GAS2L2 GAS2-like protein 2, Homo sapiens [Q8NHY3]

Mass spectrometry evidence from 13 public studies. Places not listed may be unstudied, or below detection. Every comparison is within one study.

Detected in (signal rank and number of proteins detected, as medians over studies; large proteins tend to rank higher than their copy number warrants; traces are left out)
* bronchial epithelial cells [#200 of 3700 (1 study)]
* MO3.13 cells [#640 of 1600 (3 studies, 630 to 1100)]
* lung airway cells [#750 of 1500 (1 study)]
* small airway [#1000 of 2600 (1 study)]
* nasal epithelium ALI culture [#1700 of 4300 (1 study)]
* honeycomb cyst airway [#1600 of 3500 (1 study)]
* nasal epithelium ALI culture (Homo sapiens with Severe acute respiratory syndrome coronavirus 2) [#1800 of 4300 (1 study)]
* fibroblastic foci [#1800 of 2700 (1 study)]
* ovarian tumor [#3000 of 6400 (1 study)]
* glioma stem cells [#4900 of 7000 (1 study)]

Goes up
* 10 µM TCBPS vs DMSO (8 days) — in vitro differentiated human SGBS adipocytes — 2.4× (n=4)

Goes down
* STIL vs FOXJ1-negative epithelium — laser-microdissected epithelial cells from human fallopian tube lesions and high-grade serous carcinoma — 2.4× (n=8)
* invasive carcinoma vs FOXJ1-negative epithelium — laser-microdissected epithelial cells from human fallopian tube lesions and high-grade serous carcinoma — 1.5× (n=6)
* fibrotic honeycomb airways vs non-fibrotic control airways — airway cells laser-microdissected from human lung tissue sections — 2.2× (n=6)
* 10 µM TBBPA vs DMSO (8 days) — in vitro differentiated human SGBS adipocytes — quantified only in DMSO 8 days (n=4)
* 10 µM TCBPA vs DMSO (8 days) — in vitro differentiated human SGBS adipocytes — quantified only in DMSO 8 days (n=4)

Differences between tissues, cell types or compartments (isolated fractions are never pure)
* epithelium overlying fibroblastic foci vs IPF alveoli — laser-capture microdissected formalin-fixed lung tissue from humans — 2.2× lower (n=11)
* FOXJ1-positive vs FOXJ1-negative epithelium — laser-microdissected epithelial cells from human fallopian tube lesions and high-grade serous carcinoma — 3.9× higher (n=25)
* fibroblastic foci vs IPF alveoli — laser-capture microdissected formalin-fixed lung tissue from humans — 2.7× lower (n=12)

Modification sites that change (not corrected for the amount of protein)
* S316 phosphorylation (Q8NHY3): 2 µM rosiglitazone vs solvent control — differentiated human SGBS adipocytes at day 12 — quantified only in rosiglitazone (n=4)
* S691 phosphorylation (Q8NHY3): LB-100 (4 µM, 12 h) vs untreated — human SW-480 colorectal adenocarcinoma cells — 1.9× lower (n=4)